== TG 14:0_33:2 ==

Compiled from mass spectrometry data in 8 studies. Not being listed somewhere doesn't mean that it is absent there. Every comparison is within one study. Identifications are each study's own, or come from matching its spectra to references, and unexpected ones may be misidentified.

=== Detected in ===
blood plasma (Homo sapiens) [3 studies]
blood serum (Homo sapiens) [1 study]
MCF-7 cells (Homo sapiens) [1 study]
T-47D cells (Homo sapiens) [1 study]
A549 cells (Homo sapiens) [1 study]
liver (Mus musculus) [1 study]

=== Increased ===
TLR7 ligand (48 h) vs untreated [bone marrow-derived macrophages from male C57BL/6J mice]: quantified only in TLR7 (n=4)
TLR2 ligand (48 h) vs no ligand, both preloaded with acetylated LDL [bone marrow-derived macrophages from male C57BL/6J mice]: 2-fold (n=4)
TLR3 ligand (48 h) vs no ligand, both preloaded with acetylated LDL [bone marrow-derived macrophages from male C57BL/6J mice]: 2.9-fold (n=4)
TLR4 ligand (48 h) vs no ligand, both preloaded with acetylated LDL [bone marrow-derived macrophages from male C57BL/6J mice]: 4.7-fold (n=4); this study has 2 more such comparisons
TLR7 ligand (48 h) vs untreated [bone marrow-derived macrophages differentiated in culture from C57BL/6J mice]: quantified only in TLR7 48 h (n=4)
giredestrant plus palbociclib (7 days) vs DMSO [human MCF-7 breast cancer cells]: 1.6-fold (n=4)

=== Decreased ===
chronic 10% CCl4 vs olive oil control [liver of adult male mice]: 1.7-fold (n=6)